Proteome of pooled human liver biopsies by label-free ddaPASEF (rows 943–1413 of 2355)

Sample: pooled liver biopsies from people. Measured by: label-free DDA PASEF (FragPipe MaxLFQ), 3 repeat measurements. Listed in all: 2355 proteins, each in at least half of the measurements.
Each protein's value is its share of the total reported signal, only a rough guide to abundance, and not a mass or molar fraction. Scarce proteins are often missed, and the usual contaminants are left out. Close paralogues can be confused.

Gene name,Protein id,Description,Amount (ppm)
MAT2B,Q9NZL9,Methionine adenosyltransferase 2 subunit beta,120
PYGM,P11217,"Glycogen phosphorylase, muscle form",120
HAL,P42357,Histidine ammonia-lyase,120
MAP4,P27816,Microtubule-associated protein 4,120
SPTBN2,O15020,"Spectrin beta chain, non-erythrocytic 2",120
ESYT1,Q9BSJ8,Extended synaptotagmin-1,120
PSMA1,P25786,Proteasome subunit alpha type-1,120
HSPA4,P34932,Heat shock 70 kDa protein 4,120
MVD,P53602,Diphosphomevalonate decarboxylase,120
MT-ND5,P03915,NADH-ubiquinone oxidoreductase chain 5,120
ANK1,P16157,Ankyrin-1,120
CDS2,O95674,Phosphatidate cytidylyltransferase 2,120
MYL3,P08590,Myosin light chain 3,120
GLS2,Q9UI32,"Glutaminase liver isoform, mitochondrial",120
IGKV3-15,P01624,Immunoglobulin kappa variable 3-15,120
NAXE,Q8NCW5,NAD(P)H-hydrate epimerase,120
NPC2,P61916,NPC intracellular cholesterol transporter 2,120
MMAB,Q96EY8,Corrinoid adenosyltransferase MMAB,120
HNRNPDL,O14979,Heterogeneous nuclear ribonucleoprotein D-like,120
CORO1C,Q9ULV4,Coronin-1C,120
RETSAT,Q6NUM9,"All-trans-retinol 13,14-reductase",120
RBM14,Q96PK6,RNA-binding protein 14,120
DDB1,Q16531,DNA damage-binding protein 1,120
PGM3,O95394,Phosphoacetylglucosamine mutase,120
NIPSNAP3A,Q9UFN0,Protein NipSnap homolog 3A,120
CLPTM1,O96005,Putative lipid scramblase CLPTM1,120
ACOT12,Q8WYK0,Acetyl-coenzyme A thioesterase,120
SNRPD1,P62314,Small nuclear ribonucleoprotein Sm D1,120
YWHAZ,P63104,14-3-3 protein zeta/delta,120
MTAP,Q13126,S-methyl-5'-thioadenosine phosphorylase,120
RPL17,P18621,Large ribosomal subunit protein uL22,120
SUCLA2,Q9P2R7,"Succinate--CoA ligase [ADP-forming] subunit beta, mitochondrial",120
SIGMAR1,Q99720,Sigma non-opioid intracellular receptor 1,120
RPS5,P46782,Small ribosomal subunit protein uS7,120
PLIN1,O60240,Perilipin-1,120
DBI,P07108,Acyl-CoA-binding protein,120
FGGY,Q96C11,FGGY carbohydrate kinase domain-containing protein,120
DARS1,P14868,"Aspartate--tRNA ligase, cytoplasmic",120
MYL12B,O14950,Myosin regulatory light chain 12B,110
TMEM205,Q6UW68,Transmembrane protein 205,110
RPL34,P49207,Large ribosomal subunit protein eL34,110
SERPING1,P05155,Plasma protease C1 inhibitor,110
MT-CO3,P00414,Cytochrome c oxidase subunit 3,110
GMPPB,Q9Y5P6,Mannose-1-phosphate guanylyltransferase catalytic subunit beta,110
HNRNPAB,Q99729,Heterogeneous nuclear ribonucleoprotein A/B,110
PRODH2,Q9UF12,Hydroxyproline dehydrogenase,110
MATR3,P43243,Matrin-3,110
DGAT1,O75907,Diacylglycerol O-acyltransferase 1,110
AOC3,Q16853,Amine oxidase [copper-containing] 3,110
TARS1,P26639,"Threonine--tRNA ligase 1, cytoplasmic",110
ARSL,P51690,Arylsulfatase L,110
TMPO,P42167,"Lamina-associated polypeptide 2, isoforms beta/gamma",110
ACADL,P28330,"Long-chain specific acyl-CoA dehydrogenase, mitochondrial",110
SERPINB1,P30740,Leukocyte elastase inhibitor,110
DSP,P15924,Desmoplakin,110
AP3B1,O00203,AP-3 complex subunit beta-1,110
CTSH,P09668,Pro-cathepsin H,110
PSMC1,P62191,26S proteasome regulatory subunit 4,110
TTLL12,Q14166,Tubulin--tyrosine ligase-like protein 12,110
CYP4F3,Q08477,Cytochrome P450 4F3,110
SARS1,P49591,"Serine--tRNA ligase, cytoplasmic",110
PRKAA1,Q13131,5'-AMP-activated protein kinase catalytic subunit alpha-1,110
MT-CO1,P00395,Cytochrome c oxidase subunit 1,110
SNX2,O60749,Sorting nexin-2,110
F2,P00734,Prothrombin,110
SCLY,Q96I15,Selenocysteine lyase,110
UBE2V1,Q13404,Ubiquitin-conjugating enzyme E2 variant 1,110
BBOX1,O75936,Gamma-butyrobetaine dioxygenase,110
MPDU1,O75352,Mannose-P-dolichol utilization defect 1 protein,110
APOH,P02749,Beta-2-glycoprotein 1,110
NAP1L4,Q99733,Nucleosome assembly protein 1-like 4,110
APOL2,Q9BQE5,Apolipoprotein L2,110
TRIM25,Q14258,E3 ubiquitin/ISG15 ligase TRIM25,110
HINT2,Q9BX68,Adenosine 5'-monophosphoramidase HINT2,110
SMARCC2,Q8TAQ2,SWI/SNF complex subunit SMARCC2,110
MYO18A,Q92614,Unconventional myosin-XVIIIa,110
TPMT,P51580,Thiopurine S-methyltransferase,110
FBL,P22087,rRNA 2'-O-methyltransferase fibrillarin,110
AHSA1,O95433,Activator of 90 kDa heat shock protein ATPase homolog 1,110
ANPEP,P15144,Aminopeptidase N,110
MLYCD,O95822,"Malonyl-CoA decarboxylase, mitochondrial",110
SEC24D,O94855,Protein transport protein Sec24D,110
RPL26,P61254,Large ribosomal subunit protein uL24,110
MVK,Q03426,Mevalonate kinase,110
GNB1,P62873,Guanine nucleotide-binding protein G(I)/G(S)/G(T) subunit beta-1,110
HDAC6,Q9UBN7,Protein deacetylase HDAC6,110
CKAP4,Q07065,Cytoskeleton-associated protein 4,110
RPS19,P39019,Small ribosomal subunit protein eS19,100
SEPTIN11,Q9NVA2,Septin-11,100
LPP,Q93052,Lipoma-preferred partner,100
ARL6IP5,O75915,PRA1 family protein 3,100
NIT1,Q86X76,Deaminated glutathione amidase,100
ATP5MK,Q96IX5,"ATP synthase F(0) complex subunit k, mitochondrial",100
VWA8,A3KMH1,von Willebrand factor A domain-containing protein 8,100
PPP2R1A,P30153,Serine/threonine-protein phosphatase 2A 65 kDa regulatory subunit A alpha isoform,100
H3C1,P68431,Histone H3.1,100
RPS12,P25398,Small ribosomal subunit protein eS12,100
RPL35A,P18077,Large ribosomal subunit protein eL33,100
COL3A1,P02461,Collagen alpha-1(III) chain,100
HP1BP3,Q5SSJ5,Heterochromatin protein 1-binding protein 3,100
RTCB,Q9Y3I0,RNA-splicing ligase RtcB homolog,100
GGT5,P36269,Glutathione hydrolase 5 proenzyme,100
PLPBP,O94903,Pyridoxal phosphate homeostasis protein,100
PRG2,P13727,Bone marrow proteoglycan,100
PHPT1,Q9NRX4,14 kDa phosphohistidine phosphatase,100
PSMD4,P55036,26S proteasome non-ATPase regulatory subunit 4,100
TOMM70,O94826,Mitochondrial import receptor subunit TOM70,100
EIF3CL,B5ME19,Eukaryotic translation initiation factor 3 subunit C-like protein,100
STOML2,Q9UJZ1,"Stomatin-like protein 2, mitochondrial",100
KYNU,Q16719,Kynureninase,100
EIF4G1,Q04637,Eukaryotic translation initiation factor 4 gamma 1,100
AZGP1,P25311,Zinc-alpha-2-glycoprotein,100
PCBD1,P61457,Pterin-4-alpha-carbinolamine dehydratase,99
MVP,Q14764,Major vault protein,99
CYP2B6,P20813,Cytochrome P450 2B6,99
OSBP,P22059,Oxysterol-binding protein 1,99
OGDHL,Q9ULD0,"2-oxoglutarate dehydrogenase-like, mitochondrial",99
ACTR1A,P61163,Alpha-centractin,98
SEPTIN7,Q16181,Septin-7,98
CPOX,P36551,"Oxygen-dependent coproporphyrinogen-III oxidase, mitochondrial",98
DCTN2,Q13561,Dynactin subunit 2,98
GCN1,Q92616,Stalled ribosome sensor GCN1,97
FCGRT,P55899,IgG receptor FcRn large subunit p51,97
XPNPEP3,Q9NQH7,Xaa-Pro aminopeptidase 3,97
ERAP1,Q9NZ08,Endoplasmic reticulum aminopeptidase 1,97
AP2B1,P63010,AP-2 complex subunit beta,97
RPS21,P63220,Small ribosomal subunit protein eS21,97
ARPC1A,Q92747,Actin-related protein 2/3 complex subunit 1A,97
STIP1,P31948,Stress-induced-phosphoprotein 1,97
SCRN2,Q96FV2,Secernin-2,97
REEP5,Q00765,Receptor expression-enhancing protein 5,97
GLB1,P16278,Beta-galactosidase,97
SORBS1,Q9BX66,Sorbin and SH3 domain-containing protein 1,96
ADRM1,Q16186,Proteasomal ubiquitin receptor ADRM1,96
LRRC59,Q96AG4,Leucine-rich repeat-containing protein 59,96
CAVIN2,O95810,Caveolae-associated protein 2,96
TMEM14C,Q9P0S9,Transmembrane protein 14C,96
AIMP1,Q12904,Aminoacyl tRNA synthase complex-interacting multifunctional protein 1,96
SUMF2,Q8NBJ7,Inactive C-alpha-formylglycine-generating enzyme 2,96
ACBD5,Q5T8D3,Acyl-CoA-binding domain-containing protein 5,96
SERPINH1,P50454,Serpin H1,96
SLC25A18,Q9H1K4,Mitochondrial glutamate carrier 2,96
RPS25,P62851,Small ribosomal subunit protein eS25,96
DNAJA1,P31689,DnaJ homolog subfamily A member 1,95
SPR,P35270,Sepiapterin reductase,95
GSPT1,P15170,Eukaryotic peptide chain release factor GTP-binding subunit ERF3A,95
HAO2,Q9NYQ3,2-Hydroxyacid oxidase 2,95
COL14A1,Q05707,Collagen alpha-1(XIV) chain,95
APOOL,Q6UXV4,MICOS complex subunit MIC27,95
PSMB10,P40306,Proteasome subunit beta type-10,94
TPM2,P07951,Tropomyosin beta chain,94
EIF3A,Q14152,Eukaryotic translation initiation factor 3 subunit A,94
CLINT1,Q14677,Clathrin interactor 1,94
FUCA1,P04066,Tissue alpha-L-fucosidase,94
TARDBP,Q13148,TAR DNA-binding protein 43,94
OLA1,Q9NTK5,Obg-like ATPase 1,94
ELOC,Q15369,Elongin-C,94
SDS,P20132,L-serine dehydratase/L-threonine deaminase,94
UBE2L3,P68036,Ubiquitin-conjugating enzyme E2 L3,93
LYZ,P61626,Lysozyme C,93
CNP,P09543,"2',3'-cyclic-nucleotide 3'-phosphodiesterase",93
HEXB,P07686,Beta-hexosaminidase subunit beta,93
AFG3L2,Q9Y4W6,Mitochondrial inner membrane m-AAA protease component AFG3L2,93
TNS1,Q9HBL0,Tensin-1,93
GGH,Q92820,Gamma-glutamyl hydrolase,92
CLU,P10909,Clusterin,92
PARP1,P09874,Poly [ADP-ribose] polymerase 1,92
SNCA,P37840,Alpha-synuclein,92
SLC39A14,Q15043,Metal cation symporter ZIP14,91
SSBP1,Q04837,"Single-stranded DNA-binding protein, mitochondrial",91
ABCC6,O95255,ATP-binding cassette sub-family C member 6,91
CRYM,Q14894,Ketimine reductase mu-crystallin,91
TMEM109,Q9BVC6,Voltage-gated monoatomic cation channel TMEM109,91
CYC1,P08574,"Cytochrome c1, heme protein, mitochondrial",91
GART,P22102,Trifunctional purine biosynthetic protein adenosine-3,91
CCT2,P78371,T-complex protein 1 subunit beta,91
DCN,P07585,Decorin,91
CAPNS1,P04632,Calpain small subunit 1,91
ADD1,P35611,Alpha-adducin,91
YWHAQ,P27348,14-3-3 protein theta,91
YARS1,P54577,"Tyrosine--tRNA ligase, cytoplasmic",91
SDF2L1,Q9HCN8,Stromal cell-derived factor 2-like protein 1,90
TAF15,Q92804,TATA-binding protein-associated factor 2N,90
RMDN2,Q96LZ7,Regulator of microtubule dynamics protein 2,90
ACTBL2,Q562R1,Beta-actin-like protein 2,90
CMAS,Q8NFW8,N-acylneuraminate cytidylyltransferase,90
TGFBI,Q15582,Transforming growth factor-beta-induced protein ig-h3,90
TMEM97,Q5BJF2,Sigma intracellular receptor 2,90
MYH1,P12882,Myosin-1,90
ATP1B1,P05026,Sodium/potassium-transporting ATPase subunit beta-1,90
PPM1A,P35813,Protein phosphatase 1A,90
PSMC3,P17980,26S proteasome regulatory subunit 6A,90
C1S,P09871,Complement C1s subcomponent,89
RMDN3,Q96TC7,Regulator of microtubule dynamics protein 3,89
SERPINB6,P35237,Serpin B6,89
DEFA1,P59665,Neutrophil defensin 1,89
MME,P08473,Neprilysin,89
PDCD6IP,Q8WUM4,Programmed cell death 6-interacting protein,89
LMNB2,Q03252,Lamin-B2,88
CAV1,Q03135,Caveolin-1,88
PSMC4,P43686,26S proteasome regulatory subunit 6B,88
VIL1,P09327,Villin-1,88
DDX1,Q92499,ATP-dependent RNA helicase DDX1,88
COMT,P21964,Catechol O-methyltransferase,87
GPAM,Q9HCL2,"Glycerol-3-phosphate acyltransferase 1, mitochondrial",87
SAR1A,Q9NR31,Small COPII coat GTPase SAR1A,87
NSDHL,Q15738,"Sterol-4-alpha-carboxylate 3-dehydrogenase, decarboxylating",87
RAB14,P61106,Ras-related protein Rab-14,87
ANXA7,P20073,Annexin A7,87
LRRC47,Q8N1G4,Leucine-rich repeat-containing protein 47,87
LRP1,Q07954,Prolow-density lipoprotein receptor-related protein 1,87
ASPH,Q12797,Aspartyl/asparaginyl beta-hydroxylase,87
EIF3B,P55884,Eukaryotic translation initiation factor 3 subunit B,87
PLIN3,O60664,Perilipin-3,86
PHKB,Q93100,Phosphorylase b kinase regulatory subunit beta,86
HRG,P04196,Histidine-rich glycoprotein,86
BPNT1,O95861,"3'(2'),5'-bisphosphate nucleotidase 1",86
ERP44,Q9BS26,Endoplasmic reticulum resident protein 44,86
MYOZ1,Q9NP98,Myozenin-1,86
PURA,Q00577,Transcriptional activator protein Pur-alpha,85
UGT2A3,Q6UWM9,UDP-glucuronosyltransferase 2A3,85
VPS35,Q96QK1,Vacuolar protein sorting-associated protein 35,85
AGPAT3,Q9NRZ7,1-acyl-sn-glycerol-3-phosphate acyltransferase gamma,85
PKP2,Q99959,Plakophilin-2,85
MAVS,Q7Z434,Mitochondrial antiviral-signaling protein,85
POFUT1,Q9H488,GDP-fucose protein O-fucosyltransferase 1,85
COX6B1,P14854,Cytochrome c oxidase subunit 6B1,85
MAT2A,P31153,S-adenosylmethionine synthase isoform type-2,84
DYNC1H1,Q14204,Cytoplasmic dynein 1 heavy chain 1,84
UBXN4,Q92575,UBX domain-containing protein 4,84
SERPIND1,P05546,Heparin cofactor 2,84
CRYAB,P02511,Alpha-crystallin B chain,84
GMPPA,Q96IJ6,Mannose-1-phosphate guanylyltransferase regulatory subunit alpha,84
PRPSAP1,Q14558,Phosphoribosyl pyrophosphate synthase-associated protein 1,84
UFM1,P61960,Ubiquitin-fold modifier 1,84
NDRG1,Q92597,Protein NDRG1,84
PSMD14,O00487,26S proteasome non-ATPase regulatory subunit 14,84
LUC7L3,O95232,Luc7-like protein 3,83
NAGK,Q9UJ70,N-acetyl-D-glucosamine kinase,83
ANKFY1,Q9P2R3,Rabankyrin-5,83
FDXR,P22570,"NADPH:adrenodoxin oxidoreductase, mitochondrial",82
GCKR,Q14397,Glucokinase regulatory protein,82
CFL2,Q9Y281,Cofilin-2,82
ERO1A,Q96HE7,ERO1-like protein alpha,82
SEC24A,O95486,Protein transport protein Sec24A,82
SGPL1,O95470,Sphingosine-1-phosphate lyase 1,82
GNAI3,P08754,Guanine nucleotide-binding protein G(i) subunit alpha-3,82
MAGT1,Q9H0U3,Dolichyl-diphosphooligosaccharide--protein glycosyltransferase subunit MAGT1,82
PHKA2,P46019,"Phosphorylase b kinase regulatory subunit alpha, liver isoform",82
PITPNB,P48739,Phosphatidylinositol transfer protein beta isoform,81
COL18A1,P39060,Collagen alpha-1(XVIII) chain,81
BDH2,Q9BUT1,Dehydrogenase/reductase SDR family member 6,81
EIF4B,P23588,Eukaryotic translation initiation factor 4B,81
NPLOC4,Q8TAT6,Nuclear protein localization protein 4 homolog,80
PSMB9,P28065,Proteasome subunit beta type-9,80
PSMD3,O43242,26S proteasome non-ATPase regulatory subunit 3,80
CYCS,P99999,Cytochrome c,80
RBBP4,Q09028,Histone-binding protein RBBP4,79
TOM1,O60784,Target of Myb1 membrane trafficking protein,79
PHYHD1,Q5SRE7,Phytanoyl-CoA dioxygenase domain-containing protein 1,79
CLUH,O75153,Clustered mitochondria protein homolog,79
DPP7,Q9UHL4,Dipeptidyl peptidase 2,78
CSTB,P04080,Cystatin-B,78
AMBP,P02760,Protein AMBP,78
GPHN,Q9NQX3,Gephyrin,78
EIF3I,Q13347,Eukaryotic translation initiation factor 3 subunit I,78
HMGB1,P09429,High mobility group protein B1,77
SULT1A2,P50226,Sulfotransferase 1A2,77
MGMT,P16455,Methylated-DNA--protein-cysteine methyltransferase,77
UBA6,A0AVT1,Ubiquitin-like modifier-activating enzyme 6,77
CYP2C19,P33261,Cytochrome P450 2C19,77
NT5DC1,Q5TFE4,5'-nucleotidase domain-containing protein 1,76
GCAT,O75600,"2-amino-3-ketobutyrate coenzyme A ligase, mitochondrial",76
EIF3D,O15371,Eukaryotic translation initiation factor 3 subunit D,76
APEX1,P27695,DNA repair nuclease/redox regulator APEX1,76
DMD,P11532,Dystrophin,76
CZIB,Q9NWV4,CXXC motif containing zinc binding protein,76
VCPIP1,Q96JH7,Deubiquitinating protein VCPIP1,76
PDXP,Q96GD0,Chronophin,76
TXNRD1,Q16881,"Thioredoxin reductase 1, cytoplasmic",76
ALDH16A1,Q8IZ83,Aldehyde dehydrogenase family 16 member A1,75
RHOG,P84095,Rho-related GTP-binding protein RhoG,75
NDUFA10,O95299,"NADH dehydrogenase [ubiquinone] 1 alpha subcomplex subunit 10, mitochondrial",75
STAT1,P42224,Signal transducer and activator of transcription 1-alpha/beta,75
CNN3,Q15417,Calponin-3,75
SAMHD1,Q9Y3Z3,Deoxynucleoside triphosphate triphosphohydrolase SAMHD1,75
COBLL1,Q53SF7,Cordon-bleu protein-like 1,75
STT3B,Q8TCJ2,Dolichyl-diphosphooligosaccharide--protein glycosyltransferase subunit STT3B,74
CD14,P08571,Monocyte differentiation antigen CD14,74
SELENOO,Q9BVL4,"Protein adenylyltransferase SelO, mitochondrial",74
RPL30,P62888,Large ribosomal subunit protein eL30,74
PHYKPL,Q8IUZ5,5-phosphohydroxy-L-lysine phospho-lyase,73
TIMM44,O43615,Mitochondrial import inner membrane translocase subunit TIM44,73
SEPTIN2,Q15019,Septin-2,73
CCDC47,Q96A33,PAT complex subunit CCDC47,73
NAGS,Q8N159,"N-acetylglutamate synthase, mitochondrial",72
FAM114A1,Q8IWE2,Protein NOXP20,72
NPEPPS,P55786,Puromycin-sensitive aminopeptidase,72
KRT19,P08727,"Keratin, type I cytoskeletal 19",72
RPL10A,P62906,Large ribosomal subunit protein uL1,71
AADAT,Q8N5Z0,"Kynurenine/alpha-aminoadipate aminotransferase, mitochondrial",71
ATP6V1B2,P21281,"V-type proton ATPase subunit B, brain isoform",71
ITPR2,Q14571,"Inositol 1,4,5-trisphosphate-gated calcium channel ITPR2",71
HNRNPR,O43390,Heterogeneous nuclear ribonucleoprotein R,71
NFIA,Q12857,Nuclear factor 1 A-type,71
FSCN1,Q16658,Fascin,71
PDXDC1,Q6P996,Pyridoxal-dependent decarboxylase domain-containing protein 1,71
PIK3AP1,Q6ZUJ8,Phosphoinositide 3-kinase adapter protein 1,71
IGHV3-7,P01780,Immunoglobulin heavy variable 3-7,71
NARS1,O43776,"Asparagine--tRNA ligase, cytoplasmic",71
NAXD,Q8IW45,ATP-dependent (S)-NAD(P)H-hydrate dehydratase,70
AGPS,O00116,"Alkyldihydroxyacetonephosphate synthase, peroxisomal",70
MPI,P34949,Mannose-6-phosphate isomerase,70
SYNJ2BP,P57105,Synaptojanin-2-binding protein,70
CAPRIN1,Q14444,Caprin-1,70
LACTB2,Q53H82,Endoribonuclease LACTB2,70
MYO6,Q9UM54,Unconventional myosin-VI,70
EMD,P50402,Emerin,70
LYPLAL1,Q5VWZ2,Lysophospholipase-like protein 1,69
HACL1,Q9UJ83,2-hydroxyacyl-CoA lyase 1,69
DPP9,Q86TI2,Dipeptidyl peptidase 9,69
PCMT1,P22061,Protein-L-isoaspartate(D-aspartate) O-methyltransferase,69
DDX3X,O00571,ATP-dependent RNA helicase DDX3X,69
NDUFS7,O75251,"NADH dehydrogenase [ubiquinone] iron-sulfur protein 7, mitochondrial",69
HDHD3,Q9BSH5,Haloacid dehalogenase-like hydrolase domain-containing protein 3,69
BGN,P21810,Biglycan,69
LTF,P02788,Lactotransferrin,69
MIA3,Q5JRA6,Transport and Golgi organization protein 1 homolog,69
ARHGAP1,Q07960,Rho GTPase-activating protein 1,69
PPP2CB,P62714,Serine/threonine-protein phosphatase 2A catalytic subunit beta isoform,69
ARFGAP2,Q8N6H7,ADP-ribosylation factor GTPase-activating protein 2,69
ACAD9,Q9H845,"Complex I assembly factor ACAD9, mitochondrial",69
DNM2,P50570,Dynamin-2,68
SQLE,Q14534,Squalene monooxygenase,68
CFH,P08603,Complement factor H,68
SCARB2,Q14108,Lysosome membrane protein 2,68
GGCX,P38435,Vitamin K-dependent gamma-carboxylase,68
MYH6,P13533,Myosin-6,68
CTNNA2,P26232,Catenin alpha-2,68
PABPC4,Q13310,Polyadenylate-binding protein 4,68
DPT,Q07507,Dermatopontin,68
CCS,O14618,Copper chaperone for superoxide dismutase,68
FABP3,P05413,"Fatty acid-binding protein, heart",67
EIF5,P55010,Eukaryotic translation initiation factor 5,67
MBL2,P11226,Mannose-binding protein C,67
CTSS,P25774,Cathepsin S,67
ABHD10,Q9NUJ1,"Palmitoyl-protein thioesterase ABHD10, mitochondrial",67
EIF3H,O15372,Eukaryotic translation initiation factor 3 subunit H,67
TPSB2,P20231,Tryptase beta-2,67
CLEC4M,Q9H2X3,C-type lectin domain family 4 member M,67
UFL1,O94874,E3 UFM1-protein ligase 1,67
IMPDH2,P12268,Inosine-5'-monophosphate dehydrogenase 2,67
SQSTM1,Q13501,Sequestosome-1,67
SACM1L,Q9NTJ5,Phosphatidylinositol-3-phosphatase SAC1,67
SHPK,Q9UHJ6,Sedoheptulokinase,66
G3BP1,Q13283,Ras GTPase-activating protein-binding protein 1,66
SDC1,P18827,Syndecan-1,66
RETREG3,Q86VR2,Reticulophagy regulator 3,66
SEC14L4,Q9UDX3,SEC14-like protein 4,66
PREP,P48147,Prolyl endopeptidase,66
FAM120A,Q9NZB2,Constitutive coactivator of PPAR-gamma-like protein 1,66
SF3B3,Q15393,Splicing factor 3B subunit 3,66
AGK,Q53H12,"Acylglycerol kinase, mitochondrial",66
EIF3G,O75821,Eukaryotic translation initiation factor 3 subunit G,66
SPCS2,Q15005,Signal peptidase complex subunit 2,65
CPNE1,Q99829,Copine-1,65
GBP1,P32455,Guanylate-binding protein 1,65
KIF13B,Q9NQT8,Kinesin-like protein KIF13B,65
NCLN,Q969V3,BOS complex subunit NCLN,65
SHFL,Q9NUL5,Shiftless antiviral inhibitor of ribosomal frameshifting protein,65
PRKAG1,P54619,5'-AMP-activated protein kinase subunit gamma-1,65
SPTA1,P02549,"Spectrin alpha chain, erythrocytic 1",65
UBE2N,P61088,Ubiquitin-conjugating enzyme E2 N,65
UAP1,Q16222,UDP-N-acetylhexosamine pyrophosphorylase,65
PMM2,O15305,Phosphomannomutase 2,65
API5,Q9BZZ5,Apoptosis inhibitor 5,64
FUBP3,Q96I24,Far upstream element-binding protein 3,64
BUB3,O43684,Mitotic checkpoint protein BUB3,64
H1-10,Q92522,Histone H1.10,64
SNRNP200,O75643,U5 small nuclear ribonucleoprotein 200 kDa helicase,64
POLDIP2,Q9Y2S7,Polymerase delta-interacting protein 2,64
ELAVL1,Q15717,ELAV-like protein 1,64
JUP,P14923,Junction plakoglobin,64
TM9SF2,Q99805,Transmembrane 9 superfamily member 2,64
EPS8L2,Q9H6S3,Epidermal growth factor receptor kinase substrate 8-like protein 2,64
SARS2,Q9NP81,"Serine--tRNA ligase, mitochondrial",63
GORASP2,Q9H8Y8,Golgi reassembly-stacking protein 2,63
HDHD5,Q9BXW7,Haloacid dehalogenase-like hydrolase domain-containing 5,63
DARS2,Q6PI48,"Aspartate--tRNA ligase, mitochondrial",63
PTGES3,Q15185,Prostaglandin E synthase 3,63
L2HGDH,Q9H9P8,"L-2-hydroxyglutarate dehydrogenase, mitochondrial",63
PPP1CB,P62140,Serine/threonine-protein phosphatase PP1-beta catalytic subunit,63
AFMID,Q63HM1,Kynurenine formamidase,63
XPNPEP1,Q9NQW7,Xaa-Pro aminopeptidase 1,63
PSMD13,Q9UNM6,26S proteasome non-ATPase regulatory subunit 13,62
FUBP1,Q96AE4,Far upstream element-binding protein 1,62
C1QB,P02746,Complement C1q subcomponent subunit B,62
PACSIN2,Q9UNF0,Protein kinase C and casein kinase substrate in neurons protein 2,62
IBA57,Q5T440,"Iron-sulfur cluster assembly factor IBA57, mitochondrial",62
PFAS,O15067,Phosphoribosylformylglycinamidine synthase,62
ASGR2,P07307,Asialoglycoprotein receptor 2,62
TINAGL1,Q9GZM7,Tubulointerstitial nephritis antigen-like,62
DAZAP1,Q96EP5,DAZ-associated protein 1,62
ACSF3,Q4G176,"Malonate--CoA ligase ACSF3, mitochondrial",61
SEPHS1,P49903,"Selenide, water dikinase 1",61
LARS1,Q9P2J5,"Leucine--tRNA ligase, cytoplasmic",61
PALM3,A6NDB9,Paralemmin-3,61
HCLS1,P14317,Hematopoietic lineage cell-specific protein,61
ZC3HAV1,Q7Z2W4,Zinc finger CCCH-type antiviral protein 1,61
CYP3A5,P20815,Cytochrome P450 3A5,61
CASQ1,P31415,Calsequestrin-1,61
VAV2,P52735,Guanine nucleotide exchange factor VAV2,60
NHLRC2,Q8NBF2,NHL repeat-containing protein 2,60
CYP51A1,Q16850,Lanosterol 14-alpha demethylase,60
TNKS1BP1,Q9C0C2,182 kDa tankyrase-1-binding protein,60
TFR2,Q9UP52,Transferrin receptor protein 2,60
NSF,P46459,Vesicle-fusing ATPase,60
NECAP2,Q9NVZ3,Adaptin ear-binding coat-associated protein 2,60
TIMM50,Q3ZCQ8,Mitochondrial import inner membrane translocase subunit TIM50,60
DDI2,Q5TDH0,Protein DDI1 homolog 2,60
FLOT1,O75955,Flotillin-1,60
GSTP1,P09211,Glutathione S-transferase P,60
RPS28,P62857,Small ribosomal subunit protein eS28,59
TTN,Q8WZ42,Titin,59
IQGAP1,P46940,Ras GTPase-activating-like protein IQGAP1,59
TMED4,Q7Z7H5,Transmembrane emp24 domain-containing protein 4,59
DNAJB1,P25685,DnaJ homolog subfamily B member 1,59
OXSR1,O95747,Serine/threonine-protein kinase OSR1,59
ASMTL,O95671,Probable bifunctional dTTP/UTP pyrophosphatase/methyltransferase protein,59
PLS1,Q14651,Plastin-1,59
HNRNPA0,Q13151,Heterogeneous nuclear ribonucleoprotein A0,59
RAB5C,P51148,Ras-related protein Rab-5C,59
NAT8,Q9UHE5,N-acetyltransferase 8,59
GMPR2,Q9P2T1,GMP reductase 2,59
GNPNAT1,Q96EK6,Glucosamine 6-phosphate N-acetyltransferase,59
DCAF11,Q8TEB1,DDB1- and CUL4-associated factor 11,59
RBP5,P82980,Retinol-binding protein 5,59
PMPCB,O75439,Mitochondrial-processing peptidase subunit beta,59
USP9X,Q93008,Ubiquitin carboxyl-terminal hydrolase 9X,58
TMBIM6,P55061,Bax inhibitor 1,58
RAB11B,Q15907,Ras-related protein Rab-11B,58
ARSA,P15289,Arylsulfatase A,58
ADSS1,Q8N142,Adenylosuccinate synthetase isozyme 1,58
CAPZA2,P47755,F-actin-capping protein subunit alpha-2,58
EIF3F,O00303,Eukaryotic translation initiation factor 3 subunit F,58
GARS1,P41250,Glycine--tRNA ligase,58
TTC38,Q5R3I4,Tetratricopeptide repeat protein 38,58
EHD2,Q9NZN4,EH domain-containing protein 2,58
IARS1,P41252,"Isoleucine--tRNA ligase, cytoplasmic",58
KIF5B,P33176,Kinesin-1 heavy chain,58
EEF1D,P29692,Elongation factor 1-delta,58
PRRC1,Q96M27,Protein PRRC1,58
RPL36A,P83881,Large ribosomal subunit protein eL42,58
EPB41,P11171,Protein 4.1,58
CLMN,Q96JQ2,Calmin,58
MGLL,Q99685,Monoglyceride lipase,58
PSMD7,P51665,26S proteasome non-ATPase regulatory subunit 7,57
ORM1,P02763,Alpha-1-acid glycoprotein 1,57
NMT1,P30419,Glycylpeptide N-tetradecanoyltransferase 1,57
SEPTIN9,Q9UHD8,Septin-9,57
PITRM1,Q5JRX3,"Presequence protease, mitochondrial",57
DPYD,Q12882,Dihydropyrimidine dehydrogenase [NADP(+)],57
FLNC,Q14315,Filamin-C,57
OPA1,O60313,"Dynamin-like GTPase OPA1, mitochondrial",57
TTPA,P49638,Alpha-tocopherol transfer protein,57
NHERF2,Q15599,Na(+)/H(+) exchange regulatory cofactor NHE-RF2,57
AP1G1,O43747,AP-1 complex subunit gamma-1,57
LBR,Q14739,Delta(14)-sterol reductase LBR,56
ITGB1,P05556,Integrin beta-1,56
ACBD3,Q9H3P7,Golgi resident protein GCP60,56
ADAR,P55265,Double-stranded RNA-specific adenosine deaminase,56